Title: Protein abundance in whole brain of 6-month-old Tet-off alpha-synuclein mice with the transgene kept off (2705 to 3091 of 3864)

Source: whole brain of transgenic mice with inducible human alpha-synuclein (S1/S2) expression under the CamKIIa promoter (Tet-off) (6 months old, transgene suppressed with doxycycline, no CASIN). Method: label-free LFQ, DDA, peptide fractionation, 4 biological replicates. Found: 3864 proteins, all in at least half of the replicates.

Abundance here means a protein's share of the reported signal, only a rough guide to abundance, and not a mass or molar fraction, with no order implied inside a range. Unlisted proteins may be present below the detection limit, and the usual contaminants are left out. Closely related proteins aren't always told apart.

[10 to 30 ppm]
Aar2 (Protein AAR2 homolog)
Aass (Alpha-aminoadipic semialdehyde synthase, mitochondrial)
Aatk (Serine/threonine-protein kinase LMTK1)
Abhd16a (Phosphatidylserine lipase ABHD16A)
Abhd6 (Monoacylglycerol lipase ABHD6)
Abl2 (Tyrosine-protein kinase ABL2)
Acsf3 (Malonate--CoA ligase ACSF3, mitochondrial)
Acsl1 (Long-chain-fatty-acid--CoA ligase 1)
Acsl5 (Long-chain-fatty-acid--CoA ligase 5)
Acy3 (N-acyl-aromatic-L-amino acid amidohydrolase (carboxylate-forming))
Adhfe1 (Hydroxyacid-oxoacid transhydrogenase, mitochondrial)
Adi1 (Acireductone dioxygenase)
Aftph (Aftiphilin)
Aldh3a2 (Aldehyde dehydrogenase family 3 member A2)
Anapc2 (Anaphase-promoting complex subunit 2)
Angel2 (Protein angel homolog 2)
Ankrd13a (Ankyrin repeat domain-containing protein 13A)
Ankrd28 (Serine/threonine-protein phosphatase 6 regulatory ankyrin repeat subunit A)
Ap1s2 (AP-1 complex subunit sigma-2)
Apba2 (Amyloid-beta A4 precursor protein-binding family A member 2)
Aplp2 (Amyloid beta precursor like protein 2)
Araf (Serine/threonine-protein kinase A-Raf)
Arf2 (ADP-ribosylation factor 2)
Arhgef18 (Rho guanine nucleotide exchange factor 18)
Arhgef9 (Rho guanine nucleotide exchange factor 9)
Arid1b (AT-rich interactive domain-containing protein 1B)
Asah1 (Acid ceramidase)
Atp1b2 (Sodium/potassium-transporting ATPase subunit beta-2)
Atp2b1 (Plasma membrane calcium-transporting ATPase 1)
Babam1 (BRISC and BRCA1-A complex member 1)
Bag3 (BAG family molecular chaperone regulator 3)
Bag4 (BAG family molecular chaperone regulator 4)
Bax (Apoptosis regulator BAX)
Bckdha (2-oxoisovalerate dehydrogenase subunit alpha, mitochondrial)
Ca3 (Carbonic anhydrase 3)
Cacna2d1 (Voltage-dependent calcium channel subunit alpha-2/delta-1)
Cacnb3 (Voltage-dependent L-type calcium channel subunit beta-3)
Capg (Macrophage-capping protein)
Carmil1 (F-actin-uncapping protein LRRC16A)
Cat (Catalase)
Ccar1 (Cell division cycle and apoptosis regulator protein 1)
Ccdc88a (Girdin)
Ccdc93 (Coiled-coil domain-containing protein 93)
Ccs (Copper chaperone for superoxide dismutase)
Ccsap (Centriole, cilia and spindle-associated protein)
Cdc16 (Cell division cycle protein 16 homolog)
Cdc37l1 (Hsp90 co-chaperone Cdc37-like 1)
Cdkn2aip (CDKN2A-interacting protein)
Cert1 (Ceramide transfer protein)
Chga (Chromogranin-A)
Chgb (Secretogranin-1)
Chmp3 (Charged multivesicular body protein 3)
Ciao2b (Cytosolic iron-sulfur assembly component 2B)
Cisd3 (CDGSH iron-sulfur domain-containing protein 3, mitochondrial)
Clic6 (Chloride intracellular channel protein 6)
Clptm1 (Putative lipid scramblase CLPTM1)
Cnot11 (CCR4-NOT transcription complex subunit 11)
Cnot2 (CCR4-NOT transcription complex subunit 2)
Cog2 (Conserved oligomeric Golgi complex subunit 2)
Cog4 (Conserved oligomeric Golgi complex subunit 4)
Cog6 (Conserved oligomeric Golgi complex subunit 6)
Commd1 (COMM domain-containing protein 1)
Commd4 (COMM domain-containing protein 4)
Commd6 (COMM domain-containing protein 6)
Cp (Ceruloplasmin)
Cpeb3/Cpeb4 (Cytoplasmic polyadenylation element-binding protein 3)
Cpne4 (Copine-4)
Cpt1c (Palmitoyl thioesterase CPT1C)
Cradd (Death domain-containing protein CRADD)
Crlf3 (Cytokine receptor-like factor 3)
Csnk1a1 (Casein kinase I isoform alpha)
Ctnnd1 (Catenin delta-1)
Ctsf (Cathepsin F)
Ctsz (Cathepsin Z)
Ctu2 (Cytoplasmic tRNA 2-thiolation protein 2)
Cutc (Copper homeostasis protein cutC homolog)
Cyhr1 (Cysteine and histidine-rich protein 1)
D3Ertd751e (UPF0462 protein C4orf33 homolog)
Dap3 (Small ribosomal subunit protein mS29)
Dcaf11 (DDB1- and CUL4-associated factor 11)
Dcun1d2 (DCN1-like protein 2)
Dcxr (L-xylulose reductase)
Decr1 (2,4-dienoyl-CoA reductase [(3E)-enoyl-CoA-producing], mitochondrial)
Dennd4c (DENN domain-containing protein 4C)
Depdc5 (GATOR1 complex protein DEPDC5)
Dgkd (Diacylglycerol kinase delta)
Dgki (Diacylglycerol kinase iota)
Dglucy (D-glutamate cyclase, mitochondrial)
Dhfr (Dihydrofolate reductase)
Dhrs1 (Dehydrogenase/reductase SDR family member 1)
Dhx36 (ATP-dependent DNA/RNA helicase DHX36)
Dhx9 (ATP-dependent RNA helicase A)
Diaph1 (Protein diaphanous homolog 1)
Diaph2 (Protein diaphanous homolog 2)
Dnaja3 (DnaJ homolog subfamily A member 3, mitochondrial)
Dock1 (Dedicator of cytokinesis protein 1)
Dock7 (Dedicator of cytokinesis protein 7)
Dohh (Deoxyhypusine hydroxylase)
Dph1 (2-(3-amino-3-carboxypropyl)histidine synthase subunit 1)
Dtna (Dystrobrevin alpha)
Dtymk (Thymidylate kinase)
Ecd (Protein ecdysoneless homolog)
Edc3 (Enhancer of mRNA-decapping protein 3)
Edf1 (Endothelial differentiation-related factor 1)
Eefsec (Selenocysteine-specific elongation factor)
Ehbp1 (EH domain-binding protein 1)
Eif1b (Eukaryotic translation initiation factor 1b)
Eif2a (Eukaryotic translation initiation factor 2A)
Eif4e2 (Eukaryotic translation initiation factor 4E type 2)
Eif5a2 (Eukaryotic translation initiation factor 5A-2)
Enpp2 (Autotaxin)
Enpp5 (Ectonucleotide pyrophosphatase/phosphodiesterase family member 5)
Epb41 (Protein 4.1)
Ephx1 (Epoxide hydrolase 1)
Exoc6 (Exocyst complex component 6)
Fam120c (Constitutive coactivator of PPAR-gamma-like protein 2)
Fbxo21 (F-box only protein 21)
Fdx2 (Ferredoxin-2, mitochondrial)
Ferry3 (FERRY endosomal RAB5 effector complex subunit 3)
Fggy (FGGY carbohydrate kinase domain-containing protein)
Fhip1b (FHF complex subunit HOOK-interacting protein 1B)
Fhl2 (Four and a half LIM domains protein 2)
Fkbp1b (Peptidyl-prolyl cis-trans isomerase FKBP1B)
Fkbp5 (Peptidyl-prolyl cis-trans isomerase FKBP5)
Fkbp8 (Peptidyl-prolyl cis-trans isomerase FKBP8)
Flii (Protein flightless-1 homolog)
Fmnl1 (Formin-like protein 1)
Fmr1 (Fragile X messenger ribonucleoprotein 1)
Fxn (Frataxin, mitochondrial)
Fxr1 (RNA-binding protein FXR1)
Gab1 (GRB2-associated-binding protein 1)
Galm (Galactose mutarotase)
Gatm (Glycine amidinotransferase, mitochondrial)
Gcdh (Glutaryl-CoA dehydrogenase, mitochondrial)
Gdpd1 (Lysophospholipase D GDPD1)
Gemin5 (Gem-associated protein 5)
Glb1 (Beta-galactosidase)
Glcci1 (Glucocorticoid-induced transcript 1 protein)
Glmn (Glomulin)
Gnai1 (Guanine nucleotide-binding protein G(i) subunit alpha-1)
Gnal (Guanine nucleotide-binding protein G(olf) subunit alpha)
Gnas (Guanine nucleotide-binding protein G(s) subunit alpha isoforms short)
Gne (Bifunctional UDP-N-acetylglucosamine 2-epimerase/N-acetylmannosamine kinase)
Golga3 (Golgin subfamily A member 3)
Golph3 (Golgi phosphoprotein 3)
Gopc (Golgi-associated PDZ and coiled-coil motif-containing protein)
Gpr158 (Metabotropic glycine receptor)
Gprin1 (G protein-regulated inducer of neurite outgrowth 1)
Gstt2 (Glutathione S-transferase theta-2)
Heatr3 (HEAT repeat-containing protein 3)
Hip1 (Huntingtin-interacting protein 1)
Hmbs (Porphobilinogen deaminase)
Hopx (Homeodomain-only protein)
Hscb (Iron-sulfur cluster co-chaperone protein HscB)
Hsd17b11 (Estradiol 17-beta-dehydrogenase 11)
Hsd17b12 (Very-long-chain 3-oxoacyl-CoA reductase)
Hsd17b4 (Peroxisomal multifunctional enzyme type 2)
Htra2 (Serine protease HTRA2, mitochondrial)
Ikbkb (Inhibitor of nuclear factor kappa-B kinase subunit beta)
Ilf3 (Interleukin enhancer-binding factor 3)
Inpp5a (Inositol polyphosphate-5-phosphatase A)
Inpp5b (Type II inositol 1,4,5-trisphosphate 5-phosphatase)
Iqcb1 (IQ calmodulin-binding motif-containing protein 1)
Iqgap2 (Ras GTPase-activating-like protein IQGAP2)
Irf2bpl (Probable E3 ubiquitin-protein ligase IRF2BPL)
Irs2 (Insulin receptor substrate 2)
Isca2 (Iron-sulfur cluster assembly 2 homolog, mitochondrial)
Ist1 (IST1 homolog)
Jmy (Junction-mediating and -regulatory protein)
Jpt2 (Jupiter microtubule associated homolog 2)
Kalrn (Kalirin)
Kank4 (KN motif and ankyrin repeat domain-containing protein 4)
Kif1b (Kinesin-like protein KIF1B)
Kif3c (Kinesin-like protein KIF3C)
Klc4 (Kinesin light chain 4)
Kndc1 (Kinase non-catalytic C-lobe domain-containing protein 1)
L1cam (Neural cell adhesion molecule L1)
Lancl3 (LanC-like protein 3)
Lars2 (Probable leucine--tRNA ligase, mitochondrial)
Lbh (Protein LBH)
Lnpk (Endoplasmic reticulum junction formation protein lunapark)
Lpcat4 (Lysophospholipid acyltransferase LPCAT4)
Lpin1 (Phosphatidate phosphatase LPIN1)
Lrp1 (Prolow-density lipoprotein receptor-related protein 1)
Lrrc20 (Leucine-rich repeat-containing protein 20)
Lrrc59 (Leucine-rich repeat-containing protein 59)
Lsm14a (Protein LSM14 homolog A)
Lsm6 (U6 snRNA-associated Sm-like protein LSm6)
Lsm8 (U6 snRNA-associated Sm-like protein LSm8)
Lysmd2 (LysM and putative peptidoglycan-binding domain-containing protein 2)
Lyst (Lysosomal-trafficking regulator)
Maea (E3 ubiquitin-protein transferase MAEA)
Magi1 (Membrane-associated guanylate kinase, WW and PDZ domain-containing protein 1)
Mb21d2 (Nucleotidyltransferase MB21D2)
Mcat (Malonyl-CoA-acyl carrier protein transacylase, mitochondrial)
Mcf2l (Guanine nucleotide exchange factor DBS)
Mef2d (Myocyte-specific enhancer factor 2D)
Mesd (LRP chaperone MESD)
Mid1ip1 (Mid1-interacting protein 1)
Mien1 (Migration and invasion enhancer 1)
Minpp1 (Multiple inositol polyphosphate phosphatase 1)
Mlst8 (Target of rapamycin complex subunit LST8)
Mog (Myelin-oligodendrocyte glycoprotein)
Mrtfb (Myocardin-related transcription factor B)
Msi2 (RNA-binding protein Musashi homolog 2)
Msrb2 (Methionine-R-sulfoxide reductase B2, mitochondrial)
Mta2 (Metastasis-associated protein MTA2)
Mtm1 (Myotubularin)
Mtmr12 (Myotubularin-related protein 12)
Mtss1 (Protein MTSS 1)
Mvp (Major vault protein)
Myef2 (Myelin expression factor 2)
Myh11 (Myosin-11)
Mzt1 (Mitotic-spindle organizing protein 1)
N4bp1 (NEDD4-binding protein 1)
Naa50 (N-alpha-acetyltransferase 50)
Nab2 (NGFI-A-binding protein 2)
Naga (Alpha-N-acetylgalactosaminidase)
Ncoa7 (Nuclear receptor coactivator 7)
Ndor1 (NADPH-dependent diflavin oxidoreductase 1)
Nedd4l (E3 ubiquitin-protein ligase NEDD4-like)
Negr1 (Neuronal growth regulator 1)
Nek7 (Serine/threonine-protein kinase Nek7)
Nkiras1 (NF-kappa-B inhibitor-interacting Ras-like protein 1)
Nt5m (5'(3')-deoxyribonucleotidase, mitochondrial)
Ntmt1 (N-terminal Xaa-Pro-Lys N-methyltransferase 1)
Nup93 (Nuclear pore complex protein Nup93)
Ophn1 (Oligophrenin-1)
P33monox (Putative monooxygenase p33MONOX)
Pank2 (Pantothenate kinase 2, mitochondrial)
Papola (Poly(A) polymerase alpha)
Patj (InaD-like protein)
Pbdc1 (Protein PBDC1)
Pcid2 (PCI domain-containing protein 2)
Pcif1 (mRNA (2'-O-methyladenosine-N(6)-)-methyltransferase)
Pcmtd1 (Protein-L-isoaspartate O-methyltransferase domain-containing protein 1)
Pdcl (Phosducin-like protein)
Pdk2 ([Pyruvate dehydrogenase (acetyl-transferring)] kinase isozyme 2, mitochondrial)
Pdlim1 (PDZ and LIM domain protein 1)
Pelp1 (Proline-, glutamic acid- and leucine-rich protein 1)
Pfkfb2 (6-phosphofructo-2-kinase/fructose-2,6-bisphosphatase 2)
Pgam2 (Phosphoglycerate mutase 2)
Pgm5 (Phosphoglucomutase-like protein 5)
Phyhd1 (Phytanoyl-CoA dioxygenase domain-containing protein 1)
Pikfyve (1-phosphatidylinositol 3-phosphate 5-kinase)
Pip5k1a (Phosphatidylinositol 4-phosphate 5-kinase type-1 alpha)
Pir (Pirin)
Pja2 (E3 ubiquitin-protein ligase Praja-2)
Pkn1 (Serine/threonine-protein kinase N1)
Plekhd1 (Pleckstrin homology domain-containing family D member 1)
Pmvk (Phosphomevalonate kinase)
Pnck (Calcium/calmodulin-dependent protein kinase type 1B)
Pnpt1 (Polyribonucleotide nucleotidyltransferase 1, mitochondrial)
Polr2h (DNA-directed RNA polymerases I, II, and III subunit RPABC3)
Ppih (Peptidyl-prolyl cis-trans isomerase H)
Ppil3 (Peptidyl-prolyl cis-trans isomerase-like 3)
Ppp1r12a (Protein phosphatase 1 regulatory subunit 12A)
Ppp1r12c (Protein phosphatase 1 regulatory subunit 12C)
Ppp1r8 (Nuclear inhibitor of protein phosphatase 1)
Ppp4r1 (Serine/threonine-protein phosphatase 4 regulatory subunit 1)
Ppp4r3a (Serine/threonine-protein phosphatase 4 regulatory subunit 3A)
Prkaa1 (5'-AMP-activated protein kinase catalytic subunit alpha-1)
Prkcz (Protein kinase C zeta type)
Prmt7 (Protein arginine N-methyltransferase 7)
Prorsd1 (Prolyl-tRNA synthetase associated domain-containing protein 1)
Prrc1 (Protein PRRC1)
Psme4 (Proteasome activator complex subunit 4)
Psmf1 (Proteasome inhibitor PI31 subunit)
Psmg2 (Proteasome assembly chaperone 2)
Ptbp1 (Polypyrimidine tract-binding protein 1)
Ptcd3 (Small ribosomal subunit protein mS39)
Ptpn9 (Tyrosine-protein phosphatase non-receptor type 9)
Ptprd (Receptor-type tyrosine-protein phosphatase delta)
Purg (Purine-rich element-binding protein gamma)
Pycr2 (Pyrroline-5-carboxylate reductase 2)
Q9CYI0 (Protein Njmu-R1)
Q9D9H8 (Mitochondrial protein C2orf69 homolog)
R3hcc1 (R3H and coiled-coil domain-containing protein 1)
Rab33a (Ras-related protein Rab-33A)
Rab3ip (Rab-3A-interacting protein)
Rabep2 (Rab GTPase-binding effector protein 2)
Rabgap1l (Rab GTPase-activating protein 1-like)
Raf1 (RAF proto-oncogene serine/threonine-protein kinase)
Ranbp2 (E3 SUMO-protein ligase RanBP2)
Rap2b (Ras-related protein Rap-2b)
Rbm17 (Splicing factor 45)
Rbm26 (RNA-binding protein 26)
Rbm8a (RNA-binding protein 8A)
Rcan2 (Calcipressin-2)
Reep1 (Receptor expression-enhancing protein 1)
Rela (Transcription factor p65)
Rilpl1 (RILP-like protein 1)
Rit2 (GTP-binding protein Rit2)
Rnf126 (E3 ubiquitin-protein ligase RNF126)
Rnf20 (E3 ubiquitin-protein ligase BRE1A)
Rpl38 (Large ribosomal subunit protein eL38)
Rprd1a (Regulation of nuclear pre-mRNA domain-containing protein 1A)
Rprd1b (Regulation of nuclear pre-mRNA domain-containing protein 1B)
Rrbp1 (Ribosome-binding protein 1)
Rrm2b (Ribonucleoside-diphosphate reductase subunit M2 B)
Rtn4ip1 (NAD(P)H oxidoreductase RTN4IP1, mitochondrial)
Rundc3a (RUN domain-containing protein 3A)
Rwdd4 (RWD domain-containing protein 4)
S100a6 (Protein S100-A6)
Sdcbp (Syntenin-1)
Sdsl (Serine dehydratase-like)
Sec16a (Protein transport protein Sec16A)
Serpina3k (Serine protease inhibitor A3K)
Serpine2 (Glia-derived nexin)
Serpinh1 (Serpin H1)
Serpini1 (Neuroserpin)
Sestd1 (SEC14 domain and spectrin repeat-containing protein 1)
Sf3a3 (Splicing factor 3A subunit 3)
Sf3b4 (Splicing factor 3B subunit 4)
Sfr1 (Swi5-dependent recombination DNA repair protein 1 homolog)
Sh3bp1 (SH3 domain-binding protein 1)
Sh3pxd2b (SH3 and PX domain-containing protein 2B)
Shank1 (SH3 and multiple ankyrin repeat domains protein 1)
Shfl (Shiftless antiviral inhibitor of ribosomal frameshifting protein homolog)
Sirt5 (NAD-dependent protein deacylase sirtuin-5, mitochondrial)
Slc1a3 (Excitatory amino acid transporter 1)
Slc25a4 (ADP/ATP translocase 1)
Slc3a2 (Amino acid transporter heavy chain SLC3A2)
Slc6a1 (Sodium- and chloride-dependent GABA transporter 1)
Smad4 (Mothers against decapentaplegic homolog 4)
Smarca2 (SWI/SNF-related matrix-associated actin-dependent regulator of chromatin subfamily A member 2)
Smarce1 (SWI/SNF-related matrix-associated actin-dependent regulator of chromatin subfamily E member 1)
Smpdl3a (Cyclic GMP-AMP phosphodiesterase SMPDL3A)
Snap29 (Synaptosomal-associated protein 29)
Snrk (SNF-related serine/threonine-protein kinase)
Snrpg (Small nuclear ribonucleoprotein G)
Snx17 (Sorting nexin-17)
Spag7 (Sperm-associated antigen 7)
Spast (Spastin)
Specc1 (Cytospin-B)
Spire1 (Protein spire homolog 1)
Sra1 (Steroid receptor RNA activator 1)
Srp9 (Signal recognition particle 9 kDa protein)
Srrm1 (Serine/arginine repetitive matrix protein 1)
Srrm2 (Serine/arginine repetitive matrix protein 2)
Stard5 (StAR-related lipid transfer protein 5)
Stk11 (Serine/threonine-protein kinase STK11)
Supt5h (Transcription elongation factor SPT5)
Supt6h (Transcription elongation factor SPT6)
Swap70 (Switch-associated protein 70)
Syngap1 (Ras/Rap GTPase-activating protein SynGAP)
Synpo (Synaptopodin)
Syt12 (Synaptotagmin-12)
Sytl2 (Synaptotagmin-like protein 2)
Taco1 (Translational activator of cytochrome c oxidase 1)
Taok1 (Serine/threonine-protein kinase TAO1)
Tbc1d5 (TBC1 domain family member 5)
Tbl1xr1 (F-box-like/WD repeat-containing protein TBL1XR1)
Tgfbrap1 (Transforming growth factor-beta receptor-associated protein 1)
Thtpa (Thiamine-triphosphatase)
Tia1 (Cytotoxic granule associated RNA binding protein TIA1)
Timm8b (Mitochondrial import inner membrane translocase subunit Tim8 B)
Timm9 (Mitochondrial import inner membrane translocase subunit Tim9)
Tmem263 (Transmembrane protein 263)
Ttc33 (Tetratricopeptide repeat protein 33)
Ttc9c (Tetratricopeptide repeat protein 9C)
Tubgcp3 (Gamma-tubulin complex component 3)
Tut7 (Terminal uridylyltransferase 7)
Ube2h (Ubiquitin-conjugating enzyme E2 H)
Ube2v1 (Ubiquitin-conjugating enzyme E2 variant 1)
Ube3b (Ubiquitin-protein ligase E3B)
Ubr2 (E3 ubiquitin-protein ligase UBR2)
Ubxn2a (UBX domain-containing protein 2A)
Uevld (Ubiquitin-conjugating enzyme E2 variant 3)
Uggt1 (UDP-glucose:glycoprotein glucosyltransferase 1)
Urgcp (Up-regulator of cell proliferation)
Usp22/Usp27x (Ubiquitin carboxyl-terminal hydrolase 22)
Usp34 (Ubiquitin carboxyl-terminal hydrolase 34)
Usp39 (Ubiquitin carboxyl-terminal hydrolase 39)
Vdac2 (Non-selective voltage-gated ion channel VDAC2)
Vps37a (Vacuolar protein sorting-associated protein 37A)
Vps39 (Vam6/Vps39-like protein)
Washc1 (WASH complex subunit 1)
Wdr19 (WD repeat-containing protein 19)
Wdr82 (WD repeat-containing protein 82)
Wdsub1 (WD repeat, SAM and U-box domain-containing protein 1)
Xdh (Xanthine dehydrogenase/oxidase)
Xrn2 (5'-3' exoribonuclease 2)
Yars2 (Tyrosine--tRNA ligase, mitochondrial)
Zbtb8os (Protein archease)
Zfyve1 (Zinc finger FYVE domain-containing protein 1)
Znf428 (Zinc finger protein 428)